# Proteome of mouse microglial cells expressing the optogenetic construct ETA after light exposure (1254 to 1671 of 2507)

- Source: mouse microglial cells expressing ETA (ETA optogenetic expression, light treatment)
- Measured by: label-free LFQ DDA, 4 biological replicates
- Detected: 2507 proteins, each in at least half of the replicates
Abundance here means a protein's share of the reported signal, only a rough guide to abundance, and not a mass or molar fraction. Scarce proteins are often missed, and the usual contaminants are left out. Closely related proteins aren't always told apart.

rank	symbol	name	amount (ppm)
1254	Septin11	Septin-11	120
1255	Emg1	Ribosomal RNA small subunit methyltransferase NEP1	120
1256	Eed	Polycomb protein EED	120
1257	Mov10	Putative helicase MOV-10	120
1258	Ndufs3	NADH dehydrogenase [ubiquinone] iron-sulfur protein 3, mitochondrial	120
1259	Abt1	Activator of basal transcription 1	120
1260	Flnb	Filamin-B	120
1261	Cars1	Cysteine--tRNA ligase, cytoplasmic	120
1262	Hspa14	Heat shock 70 kDa protein 14	120
1263	Slc16a1	Monocarboxylate transporter 1	120
1264	Efhd2	EF-hand domain-containing protein D2	120
1265	Rrm1	Ribonucleoside-diphosphate reductase large subunit	120
1266	Stat1	Signal transducer and activator of transcription 1	120
1267	Nup37	Nucleoporin Nup37	120
1268	Gnai3	Guanine nucleotide-binding protein G(i) subunit alpha-3	120
1269	Samm50	Sorting and assembly machinery component 50 homolog	120
1270	Tomm70	Mitochondrial import receptor subunit TOM70	120
1271	Pnn	Pinin	120
1272	Trim25	E3 ubiquitin/ISG15 ligase TRIM25	120
1273	Ap3d1	AP-3 complex subunit delta-1	120
1274	Stxbp3	Syntaxin-binding protein 3	120
1275	Psme3	Proteasome activator complex subunit 3	120
1276	Txnrd2	Thioredoxin reductase 2, mitochondrial	120
1277	Rdh11	Retinol dehydrogenase 11	120
1278	Adpgk	ADP-dependent glucokinase	120
1279	Fip1l1	Pre-mRNA 3'-end-processing factor FIP1	110
1280	Nudcd1	NudC domain-containing protein 1	110
1281	Hnrnpul2	Heterogeneous nuclear ribonucleoprotein U-like protein 2	110
1282	Jmjd6	Bifunctional arginine demethylase and lysyl-hydroxylase JMJD6	110
1283	Elp1	Elongator complex protein 1	110
1284	Ckap4	Cytoskeleton-associated protein 4	110
1285	Hp1bp3	Heterochromatin protein 1-binding protein 3	110
1286	Pura	Transcriptional activator protein Pur-alpha	110
1287	Comt	Catechol O-methyltransferase	110
1288	Ik	Protein Red	110
1289	Elac2	Zinc phosphodiesterase ELAC protein 2	110
1290	Tmem70	Transmembrane protein 70, mitochondrial	110
1291	Usp15	Ubiquitin carboxyl-terminal hydrolase 15	110
1292	Gcat	2-amino-3-ketobutyrate coenzyme A ligase, mitochondrial	110
1293	Dcakd	Dephospho-CoA kinase domain-containing protein	110
1294	Washc4	WASH complex subunit 4	110
1295	Rrm2	Ribonucleoside-diphosphate reductase subunit M2	110
1296	Emc1	ER membrane protein complex subunit 1	110
1297	Uchl5	Ubiquitin carboxyl-terminal hydrolase isozyme L5	110
1298	P4ha1	Prolyl 4-hydroxylase subunit alpha-1	110
1299	Psmg2	Proteasome assembly chaperone 2	110
1300	Ncapd2	Condensin complex subunit 1	110
1301	Mlec	Malectin	110
1302	Metap1	Methionine aminopeptidase 1	110
1303	Srpra	Signal recognition particle receptor subunit alpha	110
1304	Psmc3	26S proteasome regulatory subunit 6A	110
1305	Pdcd6	Programmed cell death protein 6	110
1306	Kpna2	Importin subunit alpha-1	110
1307	Ghitm	Growth hormone-inducible transmembrane protein	110
1308	Tap1	Antigen peptide transporter 1	110
1309	Klhdc4	Kelch domain-containing protein 4	110
1310	Syk	Tyrosine-protein kinase SYK	110
1311	Ap1g1	AP-1 complex subunit gamma-1	110
1312	Sucla2	Succinate--CoA ligase [ADP-forming] subunit beta, mitochondrial	110
1313	Ncstn	Nicastrin	110
1314	Exosc8	Exosome complex component RRP43	110
1315	Dip2b	Disco-interacting protein 2 homolog B	110
1316	Cyp20a1	Cytochrome P450 20A1	110
1317	Baz1b	Tyrosine-protein kinase BAZ1B	110
1318	Nutf2	Nuclear transport factor 2	110
1319	Surf6	Surfeit locus protein 6	110
1320	Ppp2r1b	Serine/threonine-protein phosphatase 2A 65 kDa regulatory subunit A beta isoform	110
1321	Ndufc2	NADH dehydrogenase [ubiquinone] 1 subunit C2	110
1322	Eloc	Elongin-C	110
1323	Cmpk1	UMP-CMP kinase	110
1324	Dst	Dystonin	110
1325	Brd2	Bromodomain-containing protein 2	110
1326	Ubxn4	UBX domain-containing protein 4	110
1327	Gapvd1	GTPase-activating protein and VPS9 domain-containing protein 1	110
1328	Igf2bp3	Insulin-like growth factor 2 mRNA-binding protein 3	110
1329	Wdr75	WD repeat-containing protein 75	110
1330	Uso1	General vesicular transport factor p115	110
1331	Bcap29	B-cell receptor-associated protein 29	110
1332	Naa10/Naa11	N-alpha-acetyltransferase 10	110
1333	Nmi	N-myc-interactor	110
1334	Naa16	N-alpha-acetyltransferase 16, NatA auxiliary subunit	110
1335	Banf1	Barrier-to-autointegration factor	110
1336	Twf1	Twinfilin-1	110
1337	Prdx5	Peroxiredoxin-5, mitochondrial	110
1338	Sec31a	Protein transport protein Sec31A	110
1339	Srprb	Signal recognition particle receptor subunit beta	110
1340	Knop1	Lysine-rich nucleolar protein 1	110
1341	Pwp2	Periodic tryptophan protein 2 homolog	110
1342	Atp6v1e1	V-type proton ATPase subunit E 1	110
1343	Sdf2l1	Stromal cell-derived factor 2-like protein 1	110
1344	Utp23	rRNA-processing protein UTP23 homolog	110
1345	Psmg1	Proteasome assembly chaperone 1	110
1346	Gnpnat1	Glucosamine 6-phosphate N-acetyltransferase	110
1347	Pabpn1	Polyadenylate-binding protein 2	110
1348	Cnpy3	Protein canopy homolog 3	110
1349	Myo9b	Unconventional myosin-IXb	110
1350	Celf1	CUGBP Elav-like family member 1	110
1351	Rnaseh2b	Ribonuclease H2 subunit B	110
1352	Edc4	Enhancer of mRNA-decapping protein 4	110
1353	Wdr26	WD repeat-containing protein 26	110
1354	Nup107	Nuclear pore complex protein Nup107	110
1355	Acads	Short-chain specific acyl-CoA dehydrogenase, mitochondrial	110
1356	Cyc1	Cytochrome c1, heme protein, mitochondrial	110
1357	Slc25a10	Mitochondrial dicarboxylate carrier	110
1358	Usp19	Ubiquitin carboxyl-terminal hydrolase 19	110
1359	Msh2	DNA mismatch repair protein Msh2	100
1360	Pak2	Serine/threonine-protein kinase PAK 2	100
1361	Grwd1	Glutamate-rich WD repeat-containing protein 1	100
1362	Prmt7	Protein arginine N-methyltransferase 7	100
1363	Mcts1	Malignant T-cell-amplified sequence 1	100
1364	Nol6	Nucleolar protein 6	100
1365	Cpne3	Copine-3	100
1366	Txndc5	Thioredoxin domain-containing protein 5	100
1367	Dnajc10	DnaJ homolog subfamily C member 10	100
1368	Fcgr2	Low affinity immunoglobulin gamma Fc region receptor II	100
1369	Psmc6	26S proteasome regulatory subunit 10B	100
1370	Dab2	Disabled homolog 2	100
1371	Sdhc	Succinate dehydrogenase cytochrome b560 subunit, mitochondrial	100
1372	Rsl24d1	Probable ribosome biogenesis protein RLP24	100
1373	Snu13	NHP2-like protein 1	100
1374	Smndc1	Survival of motor neuron-related-splicing factor 30	100
1375	Pi4k2a	Phosphatidylinositol 4-kinase type 2-alpha	100
1376	Abcb7	Iron-sulfur clusters transporter ABCB7, mitochondrial	100
1377	Glyr1	Cytokine-like nuclear factor N-PAC	100
1378	Erap1	Endoplasmic reticulum aminopeptidase 1	100
1379	Kif5b	Kinesin-1 heavy chain	100
1380	Map2k3	Dual specificity mitogen-activated protein kinase kinase 3	100
1381	Smarca4	SWI/SNF-related matrix-associated actin-dependent regulator of chromatin subfamily A member 4	100
1382	Alcam	CD166 antigen	100
1383	Psmd14	26S proteasome non-ATPase regulatory subunit 14	100
1384	Uba5	Ubiquitin-like modifier-activating enzyme 5	100
1385	Snx27	Sorting nexin-27	100
1386	Mrpl22	Large ribosomal subunit protein uL22m	100
1387	Nap1l4	Nucleosome assembly protein 1-like 4	100
1388	Trmt10c	tRNA methyltransferase 10 homolog C	100
1389	Afg3l2	Mitochondrial inner membrane m-AAA protease component AFG3L2	100
1390	Macf1	Microtubule-actin cross-linking factor 1, isoforms 1/2/3/4	100
1391	Cul1	Cullin-1	100
1392	Prkcd	Protein kinase C delta type	100
1393	Snap23	Synaptosomal-associated protein 23	100
1394	Ppm1f	Protein phosphatase 1F	100
1395	Pnpt1	Polyribonucleotide nucleotidyltransferase 1, mitochondrial	100
1396	Hcfc1	Host cell factor 1	100
1397	Dazap1	DAZ-associated protein 1	100
1398	Crlf3	Cytokine receptor-like factor 3	100
1399	Mapk1	Mitogen-activated protein kinase 1	100
1400	Sart1	U4/U6.U5 tri-snRNP-associated protein 1	100
1401	Ppp2r5c	Serine/threonine-protein phosphatase 2A 56 kDa regulatory subunit gamma isoform	100
1402	Calu	Calumenin	100
1403	Hells	Lymphocyte-specific helicase	100
1404	Fundc2	FUN14 domain-containing protein 2	100
1405	Tmsb10	Thymosin beta-10	99
1406	Znf622	Cytoplasmic 60S subunit biogenesis factor ZNF622	99
1407	Emc2	ER membrane protein complex subunit 2	99
1408	Nup133	Nuclear pore complex protein Nup133	99
1409	Rnmt	mRNA cap guanine-N(7) methyltransferase	99
1410	Nckap1l	Nck-associated protein 1-like	99
1411	Brd4	Bromodomain-containing protein 4	99
1412	Slc25a1	Tricarboxylate transport protein, mitochondrial	99
1413	Nans	N-acetylneuraminate-9-phosphate synthase	99
1414	Ipo9	Importin-9	99
1415	Fxr2	RNA-binding protein FXR2	98
1416	Cmas	N-acylneuraminate cytidylyltransferase	98
1417	Dbt	Lipoamide acyltransferase component of branched-chain alpha-keto acid dehydrogenase complex, mitochondrial	98
1418	Ehd4	EH domain-containing protein 4	98
1419	Cask	Peripheral plasma membrane protein CASK	98
1420	Dlg1	Disks large homolog 1	98
1421	Gbe1	1,4-alpha-glucan-branching enzyme	97
1422	Zw10	Centromere/kinetochore protein zw10 homolog	97
1423	Ctsl	Procathepsin L	97
1424	Tsfm	Elongation factor Ts, mitochondrial	97
1425	Agps	Alkyldihydroxyacetonephosphate synthase, peroxisomal	97
1426	Atad1	Outer mitochondrial transmembrane helix translocase	97
1427	Prkaca	cAMP-dependent protein kinase catalytic subunit alpha	97
1428	Ndc1	Nucleoporin NDC1	97
1429	Ap3b1	AP-3 complex subunit beta-1	97
1430	Lsg1	Large subunit GTPase 1 homolog	96
1431	Me1	NADP-dependent malic enzyme	96
1432	Spcs3	Signal peptidase complex subunit 3	96
1433	Lactb	Serine beta-lactamase-like protein LACTB, mitochondrial	96
1434	Dhrs7b	Dehydrogenase/reductase SDR family member 7B	96
1435	Ptgs1	Prostaglandin G/H synthase 1	96
1436	Ezr	Ezrin	96
1437	Arfgef2	Brefeldin A-inhibited guanine nucleotide-exchange protein 2	96
1438	Cd86	T-lymphocyte activation antigen CD86	96
1439	Cpsf2	Cleavage and polyadenylation specificity factor subunit 2	96
1440	Ncln	BOS complex subunit NCLN	96
1441	Eri1	3'-5' exoribonuclease 1	95
1442	Prp4k	Serine/threonine-protein kinase PRP4 homolog	95
1443	Glg1	Golgi apparatus protein 1	95
1444	Ahctf1	Protein ELYS	95
1445	Nisch	Nischarin	95
1446	Skap2	Src kinase-associated phosphoprotein 2	95
1447	Map2k1	Dual specificity mitogen-activated protein kinase kinase 1	95
1448	Icam1	Intercellular adhesion molecule 1	95
1449	Pinx1	PIN2/TERF1-interacting telomerase inhibitor 1	95
1450	Helz2	3'-5' exoribonuclease HELZ2	94
1451	Dynlt1	Dynein light chain Tctex-type 1	94
1452	Ampd2	AMP deaminase 2	94
1453	Clic4	Chloride intracellular channel protein 4	94
1454	Pygb	Glycogen phosphorylase, brain form	94
1455	Rragc/Rragd	Ras-related GTP-binding protein C	94
1456	Naa40	N-alpha-acetyltransferase 40	94
1457	Leo1	RNA polymerase-associated protein LEO1	94
1458	Slc1a5	Neutral amino acid transporter B(0)	94
1459	Tbrg4	FAST kinase domain-containing protein 4	93
1460	Spart	Spartin	93
1461	Cope	Coatomer subunit epsilon	93
1462	Ifrd1	Interferon-related developmental regulator 1	93
1463	Tdrkh	Tudor and KH domain-containing protein	93
1464	Tial1	Nucleolysin TIAR	93
1465	Atg7	Ubiquitin-like modifier-activating enzyme ATG7	93
1466	Ptcd3	Small ribosomal subunit protein mS39	93
1467	Pus7	Pseudouridylate synthase 7 homolog	93
1468	Fyttd1	UAP56-interacting factor	93
1469	Sqor	Sulfide:quinone oxidoreductase, mitochondrial	93
1470	G3bp2	Ras GTPase-activating protein-binding protein 2	93
1471	Polr2h	DNA-directed RNA polymerases I, II, and III subunit RPABC3	92
1472	Timm13	Mitochondrial import inner membrane translocase subunit Tim13	92
1473	Magt1	Dolichyl-diphosphooligosaccharide--protein glycosyltransferase subunit MAGT1	92
1474	Gnl2	Nucleolar GTP-binding protein 2	92
1475	Ktn1	Kinectin	92
1476	Trnt1	CCA tRNA nucleotidyltransferase 1, mitochondrial	92
1477	Mrps9	Small ribosomal subunit protein uS9m	92
1478	Seh1l	Nucleoporin SEH1	92
1479	Usp39	Ubiquitin carboxyl-terminal hydrolase 39	91
1480	Pacc1	Proton-activated chloride channel	91
1481	Kdm1a	Lysine-specific histone demethylase 1A	91
1482	Epb41	Protein 4.1	91
1483	Preb	Guanine nucleotide-exchange factor SEC12	91
1484	Stk4	Serine/threonine-protein kinase 4	91
1485	Myo1c	Unconventional myosin-Ic	91
1486	Bcat2	Branched-chain-amino-acid aminotransferase, mitochondrial	91
1487	Gys1	Glycogen [starch] synthase, muscle	91
1488	Smyd5	Protein-lysine N-trimethyltransferase SMYD5	91
1489	Snrpf	Small nuclear ribonucleoprotein F	91
1490	Ppp4r3a	Serine/threonine-protein phosphatase 4 regulatory subunit 3A	91
1491	Nol11	Nucleolar protein 11	91
1492	Rab21	Ras-related protein Rab-21	91
1493	Bag6	Large proline-rich protein BAG6	91
1494	Cops6	COP9 signalosome complex subunit 6	91
1495	Camk2d	Calcium/calmodulin-dependent protein kinase type II subunit delta	91
1496	Rybp	RING1 and YY1-binding protein	90
1497	Tram1	Translocating chain-associated membrane protein 1	90
1498	Usp10	Ubiquitin carboxyl-terminal hydrolase 10	90
1499	Exosc10	Exosome complex component 10	90
1500	Rab18	Ras-related protein Rab-18	90
1501	Safb	Scaffold attachment factor B1	90
1502	Trpv2	Transient receptor potential cation channel subfamily V member 2	90
1503	Rif1	Telomere-associated protein RIF1	90
1504	Ubr4	E3 ubiquitin-protein ligase UBR4	89
1505	Sec62	Translocation protein SEC62	89
1506	Brox	BRO1 domain-containing protein BROX	89
1507	Ndufv1	NADH dehydrogenase [ubiquinone] flavoprotein 1, mitochondrial	89
1508	Emc3	ER membrane protein complex subunit 3	89
1509	Cnot1	CCR4-NOT transcription complex subunit 1	89
1510	Pgm2	Phosphopentomutase	89
1511	Ly9	T-lymphocyte surface antigen Ly-9	89
1512	Fkbp8	Peptidyl-prolyl cis-trans isomerase FKBP8	89
1513	Wdr55	WD repeat-containing protein 55	89
1514	Uba6	Ubiquitin-like modifier-activating enzyme 6	89
1515	Atp5f1d	ATP synthase F(1) complex subunit delta, mitochondrial	88
1516	Tmed4	Transmembrane emp24 domain-containing protein 4	88
1517	Ranbp2	E3 SUMO-protein ligase RanBP2	88
1518	Setd7	Histone-lysine N-methyltransferase SETD7	88
1519	Mindy1	Ubiquitin carboxyl-terminal hydrolase MINDY-1	88
1520	Acadsb	Short/branched chain specific acyl-CoA dehydrogenase, mitochondrial	88
1521	Stxbp2	Syntaxin-binding protein 2	88
1522	Mpp1	55 kDa erythrocyte membrane protein	88
1523	Nnt	NAD(P) transhydrogenase, mitochondrial	88
1524	Wipi2	WD repeat domain phosphoinositide-interacting protein 2	87
1525	Hmox2	Heme oxygenase 2	87
1526	Prpf6	Pre-mRNA-processing factor 6	87
1527	Ptpn1	Tyrosine-protein phosphatase non-receptor type 1	87
1528	Htra2	Serine protease HTRA2, mitochondrial	87
1529	Kpna6	Importin subunit alpha-7	87
1530	Brcc3	Lys-63-specific deubiquitinase BRCC36	87
1531	Acat1	Acetyl-CoA acetyltransferase, mitochondrial	87
1532	Slc37a2	Glucose-6-phosphate exchanger SLC37A2	87
1533	Bcat1	Branched-chain-amino-acid aminotransferase, cytosolic	87
1534	Parp3	Protein mono-ADP-ribosyltransferase PARP3	87
1535	Sirpa	Tyrosine-protein phosphatase non-receptor type substrate 1	87
1536	Tmem214	Transmembrane protein 214	87
1537	Pml	Protein PML	87
1538	Flii	Protein flightless-1 homolog	86
1539	Ythdf1	YTH domain-containing family protein 1	86
1540	Ppp6c	Serine/threonine-protein phosphatase 6 catalytic subunit	86
1541	Nop53	Ribosome biogenesis protein NOP53	86
1542	Eif2b1	Translation initiation factor eIF2B subunit alpha	86
1543	Itgb2	Integrin beta-2	86
1544	Mettl16	RNA N(6)-adenosine-methyltransferase METTL16	85
1545	Dnm1l	Dynamin-1-like protein	85
1546	Pelp1	Proline-, glutamic acid- and leucine-rich protein 1	85
1547	Son	Protein SON	85
1548	Mrpl4	Large ribosomal subunit protein uL4m	85
1549	Nemf	Ribosome quality control complex subunit NEMF	85
1550	Ints3	Integrator complex subunit 3	85
1551	Rbm15	RNA-binding protein 15	85
1552	Bin2	Bridging integrator 2	85
1553	Mndal	Myeloid cell nuclear differentiation antigen-like protein	85
1554	Bud23	18S rRNA (guanine-N(7))-methyltransferase	85
1555	Arih1	E3 ubiquitin-protein ligase ARIH1	85
1556	Maoa	Amine oxidase [flavin-containing] A	85
1557	Xdh	Xanthine dehydrogenase/oxidase	85
1558	Hdgfl2	Hepatoma-derived growth factor-related protein 2	85
1559	Cyb5r1	NADH-cytochrome b5 reductase 1	85
1560	Dnajc7	DnaJ homolog subfamily C member 7	84
1561	Poldip2	Polymerase delta-interacting protein 2	84
1562	Nup160	Nuclear pore complex protein Nup160	84
1563	Tbl2	Transducin beta-like protein 2	84
1564	Cd47	Leukocyte surface antigen CD47	84
1565	Rbm26	RNA-binding protein 26	84
1566	Ccdc43	Coiled-coil domain-containing protein 43	84
1567	Atrx	Transcriptional regulator ATRX	84
1568	Gla	Alpha-galactosidase A	84
1569	Mrpl48	Large ribosomal subunit protein mL48	84
1570	Rcor1	REST corepressor 1	84
1571	Trip12	E3 ubiquitin-protein ligase TRIP12	84
1572	Vcl	Vinculin	84
1573	Adrm1	Proteasomal ubiquitin receptor ADRM1	84
1574	Lsm2	U6 snRNA-associated Sm-like protein LSm2	84
1575	Aacs	Acetoacetyl-CoA synthetase	84
1576	Faf2	FAS-associated factor 2	83
1577	Ttc27	Tetratricopeptide repeat protein 27	83
1578	Eif3j1/Eif3j2	Eukaryotic translation initiation factor 3 subunit J-A	83
1579	Dnpep	Aspartyl aminopeptidase	83
1580	Kif4	Chromosome-associated kinesin KIF4	83
1581	Uck2	Uridine-cytidine kinase 2	83
1582	Smc2	Structural maintenance of chromosomes protein 2	83
1583	Mcu	Calcium uniporter protein, mitochondrial	83
1584	Polr1g	DNA-directed RNA polymerase I subunit RPA34	83
1585	Vwa5a	von Willebrand factor A domain-containing protein 5A	83
1586	Mrpl1	Large ribosomal subunit protein uL1m	83
1587	Aimp1	Aminoacyl tRNA synthase complex-interacting multifunctional protein 1	82
1588	Zc3hav1	Zinc finger CCCH-type antiviral protein 1	82
1589	Exosc7	Exosome complex exonuclease RRP42	82
1590	Tor1aip1	Torsin-1A-interacting protein 1	82
1591	Gmds	GDP-mannose 4,6 dehydratase	82
1592	Cryzl1	Quinone oxidoreductase-like protein 1	82
1593	Vmp1	Vacuole membrane protein 1	82
1594	Arhgef1	Rho guanine nucleotide exchange factor 1	82
1595	Rps6ka3	Ribosomal protein S6 kinase alpha-3	81
1596	Cnpy2	Protein canopy homolog 2	81
1597	Cdipt	CDP-diacylglycerol--inositol 3-phosphatidyltransferase	81
1598	Rad21	Double-strand-break repair protein rad21 homolog	81
1599	Synj2bp	Synaptojanin-2-binding protein	81
1600	Acaa1a/Acaa1b	3-ketoacyl-CoA thiolase A, peroxisomal	81
1601	Map2k4	Dual specificity mitogen-activated protein kinase kinase 4	81
1602	Ppp1cc	Serine/threonine-protein phosphatase PP1-gamma catalytic subunit	81
1603	Sh3bgrl	Adapter Sh3bgrl	80
1604	Ptpn23	Tyrosine-protein phosphatase non-receptor type 23	80
1605	Tm9sf2	Transmembrane 9 superfamily member 2	80
1606	Prpf4	U4/U6 small nuclear ribonucleoprotein Prp4	80
1607	Slc12a4	Solute carrier family 12 member 4	80
1608	Nxf1	Nuclear RNA export factor 1	80
1609	Ctbp2	C-terminal-binding protein 2	80
1610	Setd3	Actin-histidine N-methyltransferase	80
1611	Las1l	Ribosomal biogenesis protein LAS1L	79
1612	Xrcc5	X-ray repair cross-complementing protein 5	79
1613	Tmem120a	Transmembrane protein 120A	79
1614	Chaf1a	Chromatin assembly factor 1 subunit A	79
1615	Sdcbp	Syntenin-1	79
1616	Inpp5d	Phosphatidylinositol 3,4,5-trisphosphate 5-phosphatase 1	79
1617	Ilf3	Interleukin enhancer-binding factor 3	79
1618	Stag2	Cohesin subunit SA-2	79
1619	Nae1	NEDD8-activating enzyme E1 regulatory subunit	79
1620	Ilkap	Integrin-linked kinase-associated serine/threonine phosphatase 2C	79
1621	Cdk11b	Cyclin-dependent kinase 11B	79
1622	Parvb	Beta-parvin	79
1623	Nrdc	Nardilysin	79
1624	Tex10	Testis-expressed protein 10	78
1625	Ndufa10	NADH dehydrogenase [ubiquinone] 1 alpha subcomplex subunit 10, mitochondrial	78
1626	Atp5f1e	ATP synthase F(1) complex subunit epsilon, mitochondrial	78
1627	Mthfd1l	Monofunctional C1-tetrahydrofolate synthase, mitochondrial	78
1628	Pigt	GPI-anchor transamidase component PIGT	78
1629	Ermp1	Endoplasmic reticulum metallopeptidase 1	78
1630	Apool	MICOS complex subunit Mic27	78
1631	Apip	Methylthioribulose-1-phosphate dehydratase	78
1632	Eif2ak2	Interferon-induced, double-stranded RNA-activated protein kinase	78
1633	Prrc2c	Protein PRRC2C	78
1634	Btk	Tyrosine-protein kinase BTK	78
1635	Utp6	U3 small nucleolar RNA-associated protein 6 homolog	78
1636	Cd82	CD82 antigen	78
1637	Polr1c	DNA-directed RNA polymerases I and III subunit RPAC1	77
1638	Cstf3	Cleavage stimulation factor subunit 3	77
1639	Elp3	Elongator complex protein 3	77
1640	Csk	Tyrosine-protein kinase CSK	77
1641	Apeh	Acylamino-acid-releasing enzyme	77
1642	Elob	Elongin-B	77
1643	Mrpl15	Large ribosomal subunit protein uL15m	77
1644	Wdfy1	WD repeat and FYVE domain-containing protein 1	77
1645	Mfsd10	Major facilitator superfamily domain-containing protein 10	77
1646	Abcc1	Multidrug resistance-associated protein 1	77
1647	Ttll12	Tubulin--tyrosine ligase-like protein 12	77
1648	Prune1	Exopolyphosphatase PRUNE1	77
1649	Atp13a1	Endoplasmic reticulum transmembrane helix translocase	77
1650	Erlin1	Erlin-1	77
1651	Usp7	Ubiquitin carboxyl-terminal hydrolase 7	77
1652	Tnpo3	Transportin-3	77
1653	Ecpas	Proteasome adapter and scaffold protein ECM29	77
1654	Creg1	Protein CREG1	77
1655	Rpa2	Replication protein A 32 kDa subunit	77
1656	Ppm1g	Protein phosphatase 1G	77
1657	Phf6	PHD finger protein 6	76
1658	Eml4	Echinoderm microtubule-associated protein-like 4	76
1659	Far1	Fatty acyl-CoA reductase 1	76
1660	Riox2	Ribosomal oxygenase 2	76
1661	Papola	Poly(A) polymerase alpha	76
1662	Npc1	NPC intracellular cholesterol transporter 1	76
1663	Hadh	Hydroxyacyl-coenzyme A dehydrogenase, mitochondrial	76
1664	Mtor	Serine/threonine-protein kinase mTOR	76
1665	Dus3l	tRNA-dihydrouridine(47) synthase [NAD(P)(+)]-like	75
1666	Tmem43	Transmembrane protein 43	75
1667	Scaf4	SR-related and CTD-associated factor 4	75
1668	Casp1	Caspase-1	75
1669	Clns1a	Methylosome subunit pICln	75
1670	Znf330	Zinc finger protein 330	75
1671	Thoc2	THO complex subunit 2	75